# Bos taurus Nucleosome assembly protein 1-like 1 (NAP1L1)

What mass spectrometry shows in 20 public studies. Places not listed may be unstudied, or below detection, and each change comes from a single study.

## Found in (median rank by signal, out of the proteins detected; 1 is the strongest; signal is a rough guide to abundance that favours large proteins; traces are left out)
myoblasts	rank 190 of 4800 (1 study)
granulosa cells	rank 270 of 4100 (1 study)
submandibular gland	rank 260 of 3100 (1 study)
testis	rank 340 of 4400 (1 study)
blastocyst	rank 340 of 2200 (2 studies, 190 to 490)
embryo	rank 530 of 1700 (1 study)
corpus luteum	rank 560 of 1700 (1 study)
8-12 cell embryo	rank 580 of 1600 (1 study)
cumulus cells	rank 740 of 2100 (1 study)
vitreous humor	rank 610 of 1200 (1 study)
4-6 cell embryo	rank 730 of 1600 (1 study)
endometrial epithelial cells	rank 790 of 1700 (1 study)
cerebral cortex	rank 850 of 1200 (1 study)
milk somatic cells	rank 1000 of 1500 (1 study)
anterior pituitary	rank 1700 of 3800 (1 study)
rumen epithelium	rank 1600 of 3000 (1 study)
kidney	rank 2300 of 5200 (1 study)
MDBK cells	rank 2000 of 3100 (1 study)
MDBK cells (Bos taurus with Caprine alphaherpesvirus 1)	rank 2000 of 3100 (1 study)
arcuate nucleus	rank 2400 of 4300 (1 study)

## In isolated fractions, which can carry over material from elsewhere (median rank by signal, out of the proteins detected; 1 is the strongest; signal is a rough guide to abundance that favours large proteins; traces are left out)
BL20 cells, extracellular vesicles (Bos taurus with Theileria annulata)	rank 150 of 810 (1 study)
ovarian medulla, decellularized extracellular matrix	rank 420 of 2200 (1 study)
endometrium, decellularized extracellular matrix	rank 480 of 1900 (1 study)
ovarian cortex, decellularized extracellular matrix	rank 550 of 1900 (1 study)
oviduct, decellularized extracellular matrix	rank 640 of 2500 (1 study)

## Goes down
estrous cycle day 8-12 vs day 5-7 [corpus luteum of German Fleckvieh dairy cows]: 2.3x (n=8)
conventional differentiation medium vs undifferentiated myoblasts in myoblast medium [primary bovine myoblast lines derived from skeletal muscle and expanded in culture]: 2.3x (n=2)